Title: Mus musculus C1qtnf5, Complement C1q tumor necrosis factor-related protein 5

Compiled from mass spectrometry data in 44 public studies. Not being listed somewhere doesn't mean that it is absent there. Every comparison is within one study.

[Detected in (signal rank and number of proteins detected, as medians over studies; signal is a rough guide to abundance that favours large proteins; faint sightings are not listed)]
nucleus pulposus [no. 690 of 4300 (1 study)]
astrocytes [no. 930 of 6800 (2 studies, 740 to 1100)]
lymph node fibroblastic reticular cells [no. 670 of 2800 (1 study)]
calvarial osteoblasts [no. 1000 of 4800 (1 study)]
cerebrospinal fluid [no. 780 of 1900 (2 studies, 490 to 1100)]
middle cerebral artery [no. 700 of 1100 (1 study)]
superior mesenteric artery [no. 1200 of 2400 (1 study)]
cortical astrocytes [no. 2200 of 6500 (1 study)]
aorta [no. 2100 of 4400 (3 studies)]
microglia [no. 3000 of 6000 (6 studies, 680 to 4000)]
cortico-hippocampal neurons [no. 2600 of 3800 (1 study)]
cortex [no. 3400 of 6700 (1 study)]
brain [no. 4000 of 7900 (2 studies, 3400 to 4600)]
tenocytes [no. 3700 of 6200 (1 study)]
subcutaneous white adipose tissue [no. 4200 of 7100 (2 studies, 4100 to 4300)]
sciatic nerve [no. 4400 of 6800 (2 studies, 4200 to 4600)]
fibroblasts [no. 4700 of 7900 (1 study)]
thoracic aorta [no. 4700 of 7900 (1 study)]
kidney glomerulus [no. 5000 of 8800 (1 study)]
lung [no. 5300 of 8300 (2 studies, 4700 to 5800)]
thalamus [no. 5800 of 8800 (1 study)]

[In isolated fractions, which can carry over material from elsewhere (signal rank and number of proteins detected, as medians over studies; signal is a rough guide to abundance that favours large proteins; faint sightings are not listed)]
tail tendon, high salt/SDS extract [no. 60 of 1100 (1 study)]
astrocytes, culture medium [no. 270 of 3400 (1 study)]
brain endothelial cells, extracellular vesicles [no. 340 of 4900 (1 study)]
tail tendon, soluble fraction [no. 320 of 2600 (1 study)]
fibroblasts, culture medium [no. 360 of 1900 (2 studies, 98 to 620)]
cortical cultures, culture medium [no. 420 of 2500 (1 study)]
brain microvessels, microvascular fragments [no. 2500 of 9100 (1 study)]

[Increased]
high-fat diet vs regular chow diet, 6 months [aorta of Ldlr-deficient mice]: 2.7x (n=4)
smooth muscle Srf knockout vs Cre-negative control [whole aorta of Srf-floxed mice treated with tamoxifen]: 2x (n=6)
liver-specific Uox knockout vs control [kidney of mice with hepatocyte-specific Uox deletion and control mice]: 4.9x (n=6)
old (24 months) vs young (3 months) [whole lung of C57BL/6 mice]: quantified only in old (n=4)
bleomycin-induced fibrosis at day 28 vs healthy day 0 [lung tissue of mice]: 3.1x (n=4)
bleomycin (21 days) vs PBS, in wild type [lung of adult C57BL/6J mice]: 1.4x (n=3)
32 °C vs 37 °C, both in 350 mOsm/l medium [quiescent primary lung fibroblasts from mice, grown to confluence in culture]: 1.5x (n=2)
smooth muscle-specific LRP1 knockout vs wild type [superior mesenteric artery of 14-week-old mice]: 5.3x (n=4)

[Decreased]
APP NL-G-F knock-in vs wild type, 12 months old [CD11b-positive microglia isolated from cerebrum of mice]: 6.2x (n=3)
siRNA knockdown vs negative control siRNA [cultured NG2-positive pericytes from mouse skin]: 2.7x (n=3)
oim/oim vs wild type, C57BL/6J background [tail tendon of 18-week-old female C57BL/6J mice, high-salt and SDS extract fraction]: 5.5x (n=3)
Col1a2 null (tm1b) vs wild type, C57BL/6N background [tail tendon of 18-week-old female C57BL/6N mice, high-salt and SDS extract fraction]: 4.1x (n=3)